== Canis lupus AP-2 complex subunit alpha (AP2A2) ==

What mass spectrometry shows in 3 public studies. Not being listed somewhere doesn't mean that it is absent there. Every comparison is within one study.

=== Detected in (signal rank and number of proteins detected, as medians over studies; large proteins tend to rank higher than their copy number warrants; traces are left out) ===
endothelial colony-forming cells — no. 1100 of 7200 (1 study)
mammary tumor — no. 660 of 2000 (1 study)

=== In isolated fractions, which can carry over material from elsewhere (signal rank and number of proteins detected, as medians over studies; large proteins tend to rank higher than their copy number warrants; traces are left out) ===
duodenum, mucus — no. 790 of 3300 (1 study)
jejunum, mucus — no. 820 of 3500 (1 study)
ileum, mucus — no. 820 of 3100 (1 study)
proximal colon, mucus — no. 940 of 3200 (1 study)